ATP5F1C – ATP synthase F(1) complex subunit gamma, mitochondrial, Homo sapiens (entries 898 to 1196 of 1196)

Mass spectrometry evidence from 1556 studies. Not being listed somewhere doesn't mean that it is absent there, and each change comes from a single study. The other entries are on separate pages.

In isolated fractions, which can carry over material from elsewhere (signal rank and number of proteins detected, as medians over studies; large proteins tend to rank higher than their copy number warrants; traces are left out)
  fetal cortex cerebroids, soluble ECM fraction  no. 120 of 2800 (1 study)
  Kelly cells, plasma membrane  no. 130 of 3400 (1 study)
  PC-3 cells, membranes  no. 150 of 4600 (1 study)
  SK-N-AS cells, plasma membrane  no. 150 of 4400 (1 study)
  SH-SY5Y cells, extracellular neuromelanin-like granules  no. 100 of 1900 (1 study)
  AMO-1 cells, cell surface  no. 120 of 2600 (3 studies, 82 to 160)
  lung adenocarcinoma cell lines, membranes  no. 120 of 2200 (1 study)
  cerebral cortex, synaptoneurosomes  no. 200 of 5400 (1 study)
  ARH-77 cells, cell surface  no. 140 of 2500 (1 study)
  retina, RIPA buffer extract  no. 190 of 4600 (1 study)
  MCF7 cells, membrane and organelle fraction  no. 120 of 1800 (1 study)
  H1299 cells, nuclear inclusions  no. 170 of 3300 (1 study)
  HEK293 cells, mitochondria  no. 160 of 2900 (7 studies, 68 to 310)
  liver, low-speed pellet  no. 180 of 3600 (1 study)
  melanoma cells, 40S ribosomal subunits  no. 65 of 460 (1 study)
  SK-N-BE(2)-C cells, plasma membrane  no. 220 of 4900 (1 study)
  BEAS-2B cells, cytoplasm  no. 190 of 3800 (1 study)
  dermal fibroblasts, extracellular matrix  no. 120 of 1400 (1 study)
  NCCIT cells, membranes  no. 200 of 3400 (1 study)
  angular gyrus, Sarkosyl-soluble fraction  no. 220 of 4000 (1 study)
  liver, microsomes  no. 220 of 3800 (1 study)
  SUP-B15 cells, cell surface  no. 170 of 2300 (1 study)
  engineered vascular tissue, ECM-enriched extract (guanidine)  no. 320 of 7800 (1 study)
  MOLM-13 cells, mitochondria  no. 170 of 2100 (1 study)
  retina, lysis buffer extract  no. 250 of 4400 (1 study)
  pancreatic cancer cell lines, nucleus  no. 210 of 2800 (1 study)
  MIA PaCa-2 cells, membranes  no. 190 of 2300 (1 study)
  spinal cord, synaptoneurosomes  no. 310 of 5500 (1 study)
  PLB-985 cells, extracellular vesicles  no. 160 of 1400 (1 study)
  rhabdomyosarcoma cells, membranes  no. 290 of 4500 (1 study)
  neuroblastoma xenograft, plasma membrane  no. 290 of 4300 (1 study)
  BEL-1 cells, cell surface  no. 210 of 2300 (1 study)
  SH-SY5Y cells, plasma membrane  no. 300 of 4600 (1 study)
  SEM cells, cell surface  no. 220 of 2400 (1 study)
  iPSC-derived cardiac fibroblast matrix, decellularized extracellular matrix  no. 340 of 5700 (1 study)
  Huh7 cells, cytoplasm  no. 340 of 5700 (1 study)
  fibroblasts, mitochondria  no. 220 of 2300 (1 study)
  hippocampus, RIPA buffer extract  no. 300 of 4200 (1 study)
  adipocytes, mitochondria  no. 210 of 2000 (1 study)
  MM.1S cells, cell surface  no. 250 of 2900 (1 study)
  cerebral cortex, microvessels  no. 360 of 6100 (1 study)
  omentum, extracellular matrix  no. 130 of 730 (1 study)
  TOM-1 cells, cell surface  no. 230 of 2300 (1 study)
  REH cells, cell surface  no. 230 of 2300 (1 study)
  IMR-90 cells, soluble fraction  no. 410 of 7100 (1 study)
  SH-SY5Y cells, mitochondria  no. 270 of 3000 (1 study)
  BLaER1 cells, chromatin  no. 340 of 4800 (1 study)
  T47D cells, mitochondria  no. 230 of 2100 (1 study)
  U2OS cells, mitochondria  no. 240 of 2100 (1 study)
  HEK293 cells, polysome fractions 9-10  no. 280 of 2900 (1 study)
  blood plasma, extracellular vesicles  no. 280 of 2700 (2 studies, 180 to 370)
  PLB-985 cells, extracellular vesicles (Homo sapiens with Aspergillus fumigatus)  no. 210 of 1500 (1 study)
  SK-BR-3 cells, membranes  no. 270 of 2500 (1 study)
  fibroblasts, organelles  no. 450 of 6700 (1 study)
  K562 cells, lysosomes  no. 340 of 3700 (1 study)
  HepG2 cells, mitochondria  no. 230 of 1700 (1 study)
  K562 cells, NP-40-soluble fraction  no. 420 of 5400 (1 study)
  HCT116 cells, nucleus  no. 340 of 3500 (3 studies, 320 to 740)
  engineered vascular tissue, soluble extract  no. 510 of 8100 (1 study)
  BV-173 cells, cell surface  no. 290 of 2500 (1 study)
  HCT116 cells, membranes  no. 320 of 3100 (2 studies, 310 to 340)
  Caco-2 cells, membranes  no. 310 of 2600 (1 study)
  16HBE14o- cells, microvesicles  no. 370 of 3800 (1 study)
  middle frontal gyrus, membranes  no. 250 of 1700 (1 study)
  SHEP21N cells, membranes  no. 350 of 3200 (1 study)
  Jurkat cells, nucleus  no. 270 of 1900 (1 study)
  HEK293 cells, exported nanoparticle-condensate complexes  no. 320 of 2500 (1 study)
  cerebral cortex, insoluble fraction  no. 220 of 1200 (1 study)
  MDA-MB-231 cells, mitochondria  no. 300 of 2100 (1 study)
  angular gyrus, sarkosyl-insoluble fraction  no. 560 of 7500 (1 study)
  KE-37 cells, centrosomes  no. 360 of 3000 (1 study)
  IMR-90 cells, lysosomes  no. 240 of 1300 (1 study)
  MCF-12F cells, mitochondria  no. 310 of 2100 (1 study)
  IMR-90 cells, insoluble fraction  no. 580 of 7300 (1 study)
  breast, extracellular matrix  no. 160 of 540 (1 study)
  HAP1 cells, nucleus  no. 340 of 2400 (1 study)
  gastric mucus, mucus  no. 220 of 970 (1 study)
  MCF7 cells, nucleus  no. 220 of 980 (1 study)
  HT-1197 cells, amyloid fraction  no. 270 of 1500 (1 study)
  fibroblasts, organelles (Homo sapiens with Murine respirovirus)  no. 590 of 6700 (1 study)
  LAPC-4 cells, extracellular vesicles  no. 550 of 5600 (1 study)
  PNT2 cells, membranes  no. 410 of 3000 (1 study)
  lung, insoluble fraction  no. 280 of 1400 (1 study)
  aortic valve, core matrisome extract  no. 210 of 740 (1 study)
  KOPN-8 cells, cell surface  no. 380 of 2100 (1 study)
  trophectoderm stem cells, nanovesicles  no. 370 of 2100 (1 study)
  iPSC-derived cortical neurons, insoluble fraction  no. 470 of 3200 (1 study)
  THP-1 macrophages, lipid droplets  no. 330 of 1600 (1 study)
  liver, RIPA-insoluble fraction  no. 340 of 1600 (1 study)
  HEK293T cells, FUS droplets  no. 430 of 2400 (1 study)
  apoptotic bodies, extracellular vesicles  no. 420 of 2200 (1 study)
  virions (Zaire ebolavirus with Homo sapiens)  no. 510 of 3300 (1 study)
  liver, RIPA-soluble fraction  no. 420 of 2200 (1 study)
  KBM-7 cells, chromatin  no. 510 of 3200 (1 study)
  K562 cells, lysosomal insoluble fraction  no. 550 of 3600 (1 study)
  virions (Human betaherpesvirus 5 with Homo sapiens)  no. 480 of 2800 (1 study)
  retinal pigment epithelium, mitochondria-enriched fraction  no. 610 of 4100 (1 study)
  lung, soluble fraction  no. 450 of 2300 (1 study)
  NCI-H358 cells in decellularized lung scaffold, extracellular matrix extract (Homo sapiens with Rattus norvegicus)  no. 520 of 3000 (1 study)
  HEK293 cells, soluble fraction  no. 630 of 4300 (1 study)
  substantia nigra pars compacta, neuromelanin granules  no. 330 of 1200 (1 study)
  skin, amyloid fibril extract  no. 410 of 1900 (1 study)
  brain, sarkosyl-insoluble fraction  no. 490 of 2500 (1 study)
  HUVEC, extracellular matrix deposit  no. 410 of 1700 (1 study)
  fibroblasts, nucleus  no. 820 of 6600 (1 study)
  HEK293 cells, nucleoplasm  no. 630 of 3700 (2 studies, 540 to 720)
  BEAS-2B cells, nucleus  no. 630 of 3600 (1 study)
  bronchial epithelial cells, mucus  no. 660 of 4000 (1 study)
  fibroblasts, nucleus (Homo sapiens with Murine respirovirus)  no. 870 of 6600 (1 study)
  SH-SY5Y cells, cell surface  no. 510 of 2300 (1 study)
  U2OS cells, nucleus  no. 590 of 3100 (1 study)
  NLF cells, plasma membrane  no. 710 of 4300 (1 study)
  U2OS cells, microtubule-enriched residue  no. 590 of 2800 (1 study)
  metastatic melanoma tissue, extracellular vesicles  no. 880 of 6000 (1 study)
  Ewing sarcoma xenograft tumors, plasma membrane (Homo sapiens with Mus musculus)  no. 490 of 1800 (1 study)
  fetal cortex cerebroids, insoluble extracellular matrix fraction  no. 570 of 2500 (1 study)
  appendix, lysosome-enriched fraction  no. 530 of 2100 (1 study)
  pancreatic cancer cell lines, cell surface  no. 690 of 3600 (1 study)
  C-33 A cells, cytoplasm  no. 570 of 2300 (1 study)
  DOK cells, migrasomes  no. 570 of 2300 (1 study)
  T128 cells, cell surface  no. 630 of 2800 (1 study)
  NBL-S cells, plasma membrane  no. 840 of 4800 (1 study)
  foreskin fibroblasts, cytoplasm  no. 920 of 5900 (1 study)
  NCI-H358 tumoroids, extracellular matrix extract  no. 620 of 2500 (1 study)
  HEK293 cells, polysome fractions 11-20  no. 590 of 2300 (1 study)
  NGP cells, plasma membrane  no. 930 of 5500 (1 study)
  PC-3 cells, extracellular vesicles  no. 780 of 3600 (1 study)
  HEK293T cells, lysosomes  no. 690 of 2700 (1 study)
  myoblasts, membranes  no. 740 of 3000 (1 study)
  hippocampus, lysis buffer extract  no. 910 of 4300 (1 study)
  fetal cortex cerebroids, cellular CHAPS-soluble fraction  no. 760 of 2700 (1 study)
  MRC-5 cells, membranes  no. 800 of 2800 (1 study)
  plasma cells, cell surface  no. 920 of 3500 (1 study)
  KM12L4a cells, culture medium  no. 820 of 2700 (1 study)
  MDA-MB-231 cells, nucleus  no. 1100 of 4600 (1 study)
  16HBE14o- cells, microvesicles (Homo sapiens with Mycobacteroides abscessus)  no. 1100 of 4500 (1 study)
  nasal epithelial cells, mucus  no. 1100 of 4000 (1 study)
  SU-DHL-5 cells, chromatin  no. 970 of 3400 (1 study)
  RPE1 cells, chromatin  no. 1200 of 4600 (1 study)
  vascular smooth muscle cells, extracellular vesicles  no. 1100 of 3900 (1 study)
  HEK293 cells, chromatin  no. 1200 of 4500 (1 study)
  white matter, extracellular vesicles  no. 1000 of 3500 (1 study)
  HEK293T cells, microsomes  no. 1400 of 6400 (1 study)
  Jurkat cells, extracellular vesicles  no. 1200 of 4600 (1 study)
  Huh7 cells, nucleus  no. 1200 of 4200 (1 study)
  A549 cells, late endosomes (Homo sapiens with Influenza A virus)  no. 1600 of 7200 (1 study)
  A549 cells, early endosomes (Homo sapiens with Influenza A virus)  no. 1700 of 7400 (1 study)
  HBEC34-KT cells, culture medium  no. 1500 of 5000 (1 study)
  naive pluripotent stem cells, chromatin  no. 1700 of 5600 (1 study)

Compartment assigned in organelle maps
  mitochondrion  U2OS cells, Flp-In 293 cells, MRC-5 cells, fibroblasts, HFFF2 cells, liver, HEK293 cells, SGBS adipocytes, THP-1 cells, iNeurons, iPSC-CMs, CFBE41o- cells, A549 cells

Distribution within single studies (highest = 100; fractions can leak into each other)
  cortical neurons 100, neural progenitor cells 45, induced pluripotent stem cells 22
  hepatocytes 100, Kupffer cells 42, hepatic stellate cells 21, liver sinusoidal endothelial cells 17
  RS4;11 cells cell surface 100, EBV B lymphoblastoid cells cell surface 79, SUP-B15 cells cell surface 51, TOM-1 cells cell surface 40, down to KOPN-8 cells cell surface 17
  HL-60 cells 100, Kasumi-1 cells 74, MOLM-13 cells 71, MV4-11 cells 70, down to SET-2 cells 21
  SK-MEL-1 cells 100, RPMI-7951 cells 61, G-361 cells 57, SK-MEL-3 cells 53, down to A375 cells 45
  TT cells 100, KYSE-270 cells 56, SU.86.86 cells 41, COR-L24 cells 23
  AsPC-1 cells 100, Hs 766T cells 84, MIA PaCa-2 cells 57, PL45 cells 37
  fractions of trophectoderm stem cells: nanovesicles 100, whole 52, extracellular vesicles 15
  PLC/PRF/5 cells 100, HepG2 cells 82, HuH-1 cells 75, Huh7 cells 61, down to PH5CH hepatocytes 32
  HPAC cells 100, SW1990 cells 74, MIA PaCa-2 cells 58, Panc 10.05 cells 44, down to AsPC-1 cells 21
  PLC/PRF/5 cells 100, HepG2 cells 82, HuH-1 cells 75, Huh7 cells 61, down to PH5CH cells 32
  astrocytes membranes 100, GIN28 cells membranes 74, GIN8 cells membranes 72, GIN31 cells membranes 48
  OVSAHO cells 100, A2780 cells 65, SK-OV-3 cells 54, CaOV3 cells 53, down to ES-2 cells 43
  bone marrow reticulocytes 100
  MCF10A cells 100, BT-549 cells 31, MDA-MB-231 cells 24
  fractions of MDA-MB-231 cells: motile vesicles 100, blebbisomes 57, large extracellular vesicles 20, small extracellular vesicles 1

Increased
  human A375 melanoma cells | 6-thioguanine vs untreated, in parental cells | 2.4-fold (n=3, technical repeats)
  human bone marrow-derived mesenchymal stromal cells expanded in culture | adipogenic differentiation (14 days) vs undifferentiated | 2.2-fold (n=5)
  cortical neurons differentiated from human induced pluripotent stem cells vs neural progenitor cells differentiated from human induced pluripotent stem cells | neurons vs neural progenitor cells | 2.1-fold (n=6)
  10-week cortical organoids differentiated from human induced pluripotent stem cells vs human induced pluripotent stem cells (UCLiOO017-A-1 line) | cortical organoids (IDMA medium) vs undifferentiated iPSCs | 4.6-fold (n=3)
  10-week cortical organoids differentiated from human induced pluripotent stem cells vs human induced pluripotent stem cells (UCLiOO017-A-1 line) | cortical organoids (BrainPhys medium) vs undifferentiated iPSCs | 5.4-fold (n=3)
  human neocortex-derived neuroepithelial stem cell cultures | 30 days of differentiation vs undifferentiated stem cells | 1.7-fold (n=3)
  human neocortex-derived neuroepithelial stem cell cultures | 60 days of differentiation vs undifferentiated stem cells | 2.5-fold (n=3)
  human neocortex-derived neuroepithelial stem cell cultures | 90 days of differentiation vs undifferentiated stem cells | 2.6-fold (n=3)
  human neocortex-derived neuroepithelial stem cell cultures | 120 days of differentiation vs undifferentiated stem cells | 3-fold (n=2)
  adipocytes differentiated in culture from stromal vascular fraction cells of human subcutaneous adipose tissue | rosiglitazone vs solvent control | 2.7-fold (n=7)
  human HCC827 lung adenocarcinoma cells | gefitinib-resistant HCC827/GR vs parental HCC827 | 1.6-fold (n=3)
  human HEK293 cells | MFN2-FLAG re-expression vs MFN2 knockout | 1.6-fold (n=5)
  human induced pluripotent stem cells undergoing hepatogenic differentiation | day 12 of HC3X differentiation vs day 0 undifferentiated | 2.2-fold (n=4)
  human imBMEP-A immortalized bone marrow erythroid progenitor cells | day 7 vs day 0 of differentiation | 1.5-fold (n=8)
  human IMR-32 neuroblastoma cells stably transduced with shRNA lentivirus | PHLDA1 silencing vs control shRNA | 1.5-fold (n=5)
  NP-40-insoluble fraction of human IMR90 lung fibroblasts | replicative senescent vs proliferative, both ATP-supplemented | 1.7-fold (n=4)
  proliferative early-passage human IMR90 lung fibroblasts | Inflachromene (5 days) vs untreated | 1.5-fold (n=3)
  human hiPSC-derived Ngn2-induced neurons vs human hiPSCs | Ngn2-induced neurons (18 days) vs hiPSCs | 1.7-fold (n=2)
  H9 human embryonic stem cells differentiating into induced neurons by NGN2 induction | day 4 vs day 0 of neuronal differentiation | 1.3-fold (n=2)
  H9 human embryonic stem cells differentiating into induced neurons by NGN2 induction | day 6 vs day 0 of neuronal differentiation | 1.3-fold (n=2)
  H9 human embryonic stem cells differentiating into induced neurons by NGN2 induction | day 8 vs day 0 of neuronal differentiation | 1.4-fold (n=2)
  H9 human embryonic stem cells differentiating into induced neurons by NGN2 induction | day 10 vs day 0 of neuronal differentiation | 1.5-fold (n=2); this study has 4 more such comparisons
  human iPSC-derived NGN2-induced glial-free excitatory neurons (igNeurons) differentiated from iPSCs | 9 days of differentiation vs undifferentiated iPSCs | 1.8-fold (n=3)
  human iPSC-derived NGN2-induced glial-free excitatory neurons (igNeurons) differentiated from iPSCs | day 40 neurons vs undifferentiated iPSCs | 3.7-fold (n=3)
  human iPSC-derived cells carrying doxycycline-inducible NGN2, cultured feeder-free | day 7 of neuronal induction vs undifferentiated iPSCs | 2-fold (n=3)
  human iPSC-derived cells carrying doxycycline-inducible NGN2, cultured feeder-free | day 14 of neuronal induction vs undifferentiated iPSCs | 2.2-fold (n=3)
  human induced pluripotent stem cells 201B7 vs human dermal fibroblasts HDF1388 in culture | iPSC 201B7 vs parental dermal fibroblasts | 39-fold (n=3)
  human iPSC-derived cardiomyocytes | day 60 vs day 5 of maturation, wild type | 6.2-fold (n=3)
  human iPSC-derived cardiomyocytes | day 60 vs day 5 of maturation, cTnC D65A mutant | 3.5-fold (n=3)
  human KOLF2.1J iPSCs differentiated into neurons in culture | day 7 of neuronal differentiation vs undifferentiated iPSCs | 2.4-fold (n=5)
  human KOLF2.1J iPSCs differentiated into neurons in culture | day 10 of neuronal differentiation vs undifferentiated iPSCs | 2.2-fold (n=5)
  human KOLF2.1J iPSCs differentiated into neurons in culture | day 14 of neuronal differentiation vs undifferentiated iPSCs | 2.4-fold (n=5)
  human KOLF2.1J iPSCs differentiated into neurons in culture | day 21 of neuronal differentiation vs undifferentiated iPSCs | 2.5-fold (n=5)
  human KOLF2.1J iPSCs differentiated into neurons in culture | day 28 of neuronal differentiation vs undifferentiated iPSCs | 2.3-fold (n=5)
  human NGN3-inducible iPSC-derived neurons (NGN3m line) differentiated in culture | day 5 vs day 0 of doxycycline-induced NGN3 differentiation | 2.1-fold (n=3)
  human NGN3-inducible iPSC-derived neurons (NGN3m line) differentiated in culture | day 5 vs day 3 of doxycycline-induced NGN3 differentiation | 1.6-fold (n=3)
  human Ff-I01 iPSCs differentiated into hepatocyte-like cells in 2D culture | day 11 of differentiation vs day 0 iPSCs | 1.3-fold (n=3)
  human Ff-I01 iPSCs differentiated into hepatocyte-like cells in 2D culture | day 13 of differentiation vs day 0 iPSCs | 1.8-fold (n=3)
  human Ff-I01 iPSCs differentiated into hepatocyte-like cells in 2D culture | day 17 of differentiation vs day 0 iPSCs | 2.6-fold (n=2)
  human Ff-I01 iPSCs differentiated into hepatocyte-like cells in 2D culture | day 21 of differentiation vs day 0 iPSCs | 2-fold (n=3)
  human jejunal enteroids derived from adult stem cells | apical-out suspension culture vs Matrigel culture, both in differentiation medium for 6 days | 1.6-fold (n=4)
  human K562 chronic myeloid leukemia cells and their imatinib-resistant derivative ImR | imatinib-resistant ImR vs parental K562, both drug-free | 1.7-fold (n=4)
  iPSC-derived kidney organoids at day 20 of differentiation | hypoxia (1% O2, 48 h) vs normoxia at day 20 | 1.6-fold (n=4)
  immortalized human KM155C25 skeletal muscle satellite cells | differentiation day 2 (48 h) vs proliferating myoblasts (day -1) | 1.3-fold (n=3)
  immortalized human KM155C25 skeletal muscle satellite cells | differentiation day 3 (72 h) vs proliferating myoblasts (day -1) | 1.5-fold (n=3)
  immortalized human KM155C25 skeletal muscle satellite cells | differentiation day 4 (96 h) vs proliferating myoblasts (day -1) | 1.6-fold (n=3)
  human LM3 hepatocellular carcinoma cells | MALAT1 knockdown vs negative control | 1.5-fold (n=3)
  airway cells laser-microdissected from human lung tissue sections | fibrotic honeycomb airways vs non-fibrotic control airways | 1.7-fold (n=6)
  human MCF7 breast cancer cells | tamoxifen-resistant (TAMR) vs parental, both serum-starved and unstimulated | 1.7-fold (n=3)
  human MDA-MB-231 breast cancer cells | WEHI-092 (6 h) vs DMSO | 1.5-fold (n=5)
  human MM.1S multiple myeloma cells | E14 (1 µM, 18 h) vs DMSO | 2.4-fold (n=4)
  primary human myotubes differentiated in culture from skeletal muscle myoblasts in serum-free medium | day 10 vs day 1 of differentiation, with IGF1 | 1.7-fold (n=4)
  human PaTu-8902 pancreatic cancer cells | 500 nM brequinar (7 days) vs DMSO | 1.4-fold (n=3)
  human PaTu-8902 pancreatic cancer cells | 5 uM brequinar (7 days) vs DMSO | 1.3-fold (n=3)
  human PaTu-8988T pancreatic cancer cells | 5 uM brequinar (24 h) vs DMSO | 1.4-fold (n=3)
  human ReNcell neural stem cells differentiated into neurons | day 18 vs day 0 of neuronal induction, 2D culture | 1.4-fold (n=2)
  human ReNcell neural stem cells differentiated into neurons | day 8 vs day 0 of neuronal induction, 3D culture | 1.5-fold (n=2)
  human ReNcell neural stem cells differentiated into neurons | day 18 vs day 0 of neuronal induction, 3D culture | 1.7-fold (n=2)
  human SH-SY5Y neuroblastoma cells | FT671 vs DMSO, undifferentiated | 1.6-fold (n=3)
  human SH-SY5Y neuroblastoma cells | retinoic acid in 10% FBS for 6 days vs undifferentiated | 2.3-fold (n=3)
  human SH-SY5Y neuroblastoma cells | retinoic acid then retinoic acid plus TPA in 10% FBS for 6 days vs undifferentiated | 1.8-fold (n=3)
  human SH-SY5Y neuroblastoma cells | retinoic acid in 3% FBS for 6 days vs undifferentiated | 1.7-fold (n=3)
  human SH-SY5Y neuroblastoma cells | differentiation for 10 days vs undifferentiated, wild type | 1.5-fold (n=3)
  vastus lateralis skeletal muscle of adult men | long-term endurance training vs untrained, in men | 1.3-fold (n=9)
  vastus lateralis skeletal muscle of adult women | long-term endurance training vs untrained, in women | 1.4-fold (n=8)
  patient-derived SU-DIPGXIII diffuse midline glioma cells | FB23-2 (8 µM, 24 h) vs DMSO | 1.8-fold (n=3)
  human THP-1 cells | Semliki Forest virus infection vs mock | 1.9-fold (n=4)
  culture supernatant of human THP-1 cells | TNF plus cycloheximide (4 h) vs before treatment | 1.5-fold (n=4)
  PMA-differentiated human THP-1 macrophages | MVA infection (12 h) vs mock-infected (12 h) | 1.7-fold (n=2)
  PMA-differentiated human THP-1 macrophages | MVA infection with cytosine arabinoside (12 h) vs mock-infected (12 h) | 1.6-fold (n=2)
  PMA-differentiated human THP-1 macrophages | heat-inactivated MVA (12 h) vs mock-infected (12 h) | 1.3-fold (n=2)
  PMA-differentiated human THP-1 macrophages vs human THP-1 cells | PMA-differentiated M0 macrophages vs undifferentiated THP-1 monocytes | 3.3-fold (n=3)

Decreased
  human acute myeloid leukaemia cells | TGS1 knockdown vs control shRNA | 1.8-fold (n=3)
  primary B cells isolated from human peripheral blood and cultured | EBV infection (4 days) vs uninfected | 1.4-fold (n=3)
  primary B cells isolated from human peripheral blood and cultured | EBV infection (7 days) vs uninfected | 1.3-fold (n=3)
  human BT-549 breast cancer cells vs human MCF-10A breast epithelial cells | BT-549 triple-negative breast cancer cells vs non-tumorigenic MCF-10A cells | 3.1-fold (n=9)
  engineered cardiac microtissues from human embryonic stem cell-derived cardiomyocytes and fibroblasts | hESC-macrophage engraftment vs no macrophages, day 3 | 1.6-fold (n=7)
  formalin-fixed paraffin-embedded tissue from colorectal cancer patients | primary colorectal cancer tumour vs normal colon tissue | 1.5-fold (n=16)
  colorectal adenocarcinoma tissue of colorectal cancer patients vs colonic mucosa of colorectal cancer patients | colorectal adenocarcinoma vs matched benign colonic mucosa | 1.6-fold (n=15)
  embryoid bodies differentiated from human hi12 iPSCs vs human hi12 induced pluripotent stem cells | embryoid bodies vs iPSCs | 1.4-fold (n=3)
  left ventricular heart tissue of humans | Barth syndrome vs non-failing donors | 2-fold (n=13)
  human HEK293 cells | MFN2 knockout vs wild type | 1.6-fold (n=5)
  human HEK293 cells | ATP5F1B knockout vs wild type | 3.4-fold (n=3)
  mitoplasts from human HEK293 cells | ATPAF1, ATPAF2 and FMC1 triple knockout vs wild type | 2.9-fold (n=2)
  mitoplasts from HEK293 cells lacking ATP synthase subunit c and OSCP | additional ATPAF2 deletion vs no further deletion | 15-fold (n=2)
  mitoplasts from HEK293 cells lacking ATP synthase subunit c and OSCP | additional ATPAF1 and ATPAF2 deletion vs no further deletion | 11-fold (n=2)
  hepatic progenitor cells (day 9 of differentiation) derived from human embryonic stem cells | HNF4A DNA-binding domain deletion vs wild type, at day 9 | 2-fold (n=4)
  immature hepatocytes (day 16 of differentiation) derived from human embryonic stem cells | HNF4A DNA-binding domain deletion vs wild type, at day 16 | 2.1-fold (n=4)
  human HT-29 colorectal adenocarcinoma cells | 25 µM mitragynine (24 h) vs DMSO vehicle | 2.2-fold (n=5)
  human HT-29 colorectal adenocarcinoma cells | 50 µM mitragynine (24 h) vs DMSO vehicle | 1.9-fold (n=5)
  intestinal biopsies (ileum or colon) from newly diagnosed, treatment-naive patients and healthy controls | Crohn's disease vs healthy control | 2-fold (n=67)
  human K029A melanoma cells | chronic BRAF-inhibitor resistant vs parental, both DMSO-treated | 2-fold (n=3)
  lysosomes isolated by Lyso-IP from human K562 CRISPRi cells (total lysosomal extract) | MYLIP knockdown vs non-targeting control | 1.4-fold (n=3)
  kidney organoids differentiated from human induced pluripotent stem cells | day 34 vs day 22 of differentiation | 1.6-fold (n=3)
  liver tissue from patients with hepatocellular carcinoma | hepatocellular carcinoma tumor vs adjacent non-tumor tissue | 1.8-fold (n=124)
  formalin-fixed paraffin-embedded liver tissue from patients with hepatocellular carcinoma | lymphocyte-rich hepatocellular carcinoma vs adjacent normal tissue | 1.9-fold (n=13)
  membrane proteins from human lung adenocarcinoma cell lines | CL1-5 cell line vs CL1-0 cell line | 2.1-fold (n=3)
  human MDA-MB-231 triple-negative breast cancer cells | TR-57 (150 nM, 48 h) vs DMSO vehicle | 2.7-fold (n=11)
  human MDA-MB-231 breast cancer cells vs human MCF-10A breast epithelial cells | MDA-MB-231 triple-negative breast cancer cells vs non-tumorigenic MCF-10A cells | 4.1-fold (n=9)
  human induced pluripotent stem cell-derived retinal pigment epithelium monolayers | 48 h after enzymatic dissociation vs undissociated monolayer | 1.4-fold (n=3)
  full-thickness skin biopsies from leg wounds of healthy older adults | 7 days after wounding vs 1 day after wounding | 1.3-fold (n=14)
  sonicate fluid from arthroplasty components removed at revision surgery from people | periprosthetic joint infection vs non-infectious arthroplasty failure | 2.9-fold (n=24)

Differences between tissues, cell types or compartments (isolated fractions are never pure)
  extracellular vesicles isolated by density gradient from postmortem brain tissue of individuals with Alzheimer's disease | density fraction 4 (endo-lysosomal-enriched EVs) vs fraction 1 (plasma membrane-enriched EVs) | 1.8-fold higher (n=8)
  extracellular vesicles isolated by density gradient from postmortem brain tissue of individuals with Alzheimer's disease | density fraction 7 (mitochondria-enriched EVs) vs fraction 4 (endo-lysosomal-enriched EVs) | 4-fold higher (n=8)
  extracellular vesicles isolated by density gradient from postmortem brain tissue of individuals with Alzheimer's disease | density fraction 8 vs fraction 1 | 27-fold higher (n=5)
  archival FFPE triple-negative breast cancer tissue, laser-microdissected cellular neighborhoods | immune-enriched vs tumor-enriched cellular neighborhood | 1.6-fold lower (n=4)
  Homo sapiens CD4+ T cells | membrane/organelle fraction vs cytosol, resting cells | 5.5-fold higher (n=3)
  Homo sapiens cultured cells | nucleus vs cytoplasm in mock-infected cells | 16-fold lower (n=4)
  laser-capture microdissected formalin-fixed lung tissue from humans | fibroblastic foci vs IPF alveoli | 2.6-fold higher (n=12)
  Homo sapiens foreskin fibroblasts | nuclear vs cytoplasmic fraction, mock-infected | 3.1-fold lower (n=3)
  human HEK293T cells expressing cleavable epitope-tagged REEP5 | microsomes vs cell lysate | 2.2-fold lower (n=3)
  human HEK293T cells expressing cleavable epitope-tagged SEC61b | microsomes vs cell lysate | 1.5-fold lower (n=3)
  Homo sapiens | hepatic stellate cells vs hepatocytes | 4.6-fold lower (n=3)
  Homo sapiens | HepG2 cells vs PH5CH hepatocytes | 2.5-fold higher (n=3)
  Homo sapiens | HUVECs vs iPSCs | 1.7-fold lower (n=3)
  extracellular vesicles from conditioned medium of human Jurkat cells | 30,000 g pellet vs 10,000 g pellet | 3.4-fold lower (n=3)
  extracellular vesicles from conditioned medium of human Jurkat cells | 100,000 g pellet vs 10,000 g pellet | 11-fold lower (n=3)
  Homo sapiens | KURAMOCHI vs OVSAHO cells | 1.9-fold lower (n=6)
  Homo sapiens | liver sinusoidal endothelial cells vs hepatocytes | 6-fold lower (n=3)
  extracellular vesicles from human MDA-MB-231 breast cancer cells | MoVes vs small EVs | 190-fold higher (n=3)
  Homo sapiens | hSYN1::dTomato+ neurons vs SOX2::EGFP+ progenitors at day 40 | 1.5-fold higher (n=3)
  Homo sapiens | hSYN1::dTomato+ neurons vs SOX2::EGFP+ progenitors at day 60 | 1.5-fold higher (n=3)
  Homo sapiens | hSYN1::dTomato+ neurons vs SOX2::EGFP+ progenitors at day 90 | 1.5-fold higher (n=3)
  Homo sapiens | ductal organoids vs exocrine tissue | 5.8-fold higher (n=2)
  Homo sapiens | stroma vs tumor epithelium | 1.6-fold lower (n=15)
  Homo sapiens | PC3 vs 22RV1 cells, both vehicle controls in full medium | 1.8-fold higher (n=2)
  Homo sapiens | subacromial bursa vs supraspinatus tendon | 2.1-fold higher (n=7)
  human SW480 colorectal cancer cells | small extracellular vesicles vs cell lysate | quantified only in SW480 lysate (n=3)
  human SW480 colorectal cancer cells | small membrane-bound remnants vs cell lysate | quantified only in SW480 lysate (n=3)
  human SW620 colorectal cancer cells | small membrane-bound remnants vs cell lysate | 3.9-fold lower (n=3)
  Homo sapiens trophectoderm stem cells | extracellular vesicles vs whole cell lysate | 3.3-fold lower (n=6)
  Homo sapiens | type 2 vs type 1 fibres, before training | 1.5-fold lower (n=4)
  laser-microdissected formalin-fixed post-mortem human brain tissue | white matter vs cortex in control brain | 1.9-fold lower (n=3)